# Pseudomonas aeruginosa PA3075 (Protein BatD)

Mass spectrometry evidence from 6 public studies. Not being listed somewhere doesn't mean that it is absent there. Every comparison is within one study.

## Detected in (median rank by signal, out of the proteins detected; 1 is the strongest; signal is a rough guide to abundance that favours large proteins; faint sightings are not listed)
• cultured cells (Pseudomonas aeruginosa with Pseudomonas phage WCHPA-P1) — rank 1700 of 3400 (1 study)
• cultured cells — rank 1900 of 3800 (4 studies, 1800 to 2000)
• cultured cells (Pseudomonas aeruginosa with Pseudomonas phage phiKZ) — rank 1900 of 3300 (1 study)

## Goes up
• oxaborole-resistant mutant 5 vs wild type — Pseudomonas aeruginosa cultured in LB medium to early stationary phase — 2.3-fold (n=4)
• oxaborole-resistant mutant 7 vs wild type — Pseudomonas aeruginosa cultured in LB medium to early stationary phase — 2.1-fold (n=4)
• oxaborole-resistant mutant 10 vs wild type — Pseudomonas aeruginosa cultured in LB medium to early stationary phase — 2-fold (n=4)
• oxaborole-resistant mutant 11 vs wild type — Pseudomonas aeruginosa cultured in LB medium to early stationary phase — 2.1-fold (n=4)

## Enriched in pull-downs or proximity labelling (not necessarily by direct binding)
• 100 µM D3 probe enrichment vs DMSO — streptavidin enrichments of D3 probe-labelled proteins from Pseudomonas aeruginosa PAO1 cells — 2.6-fold (n=4)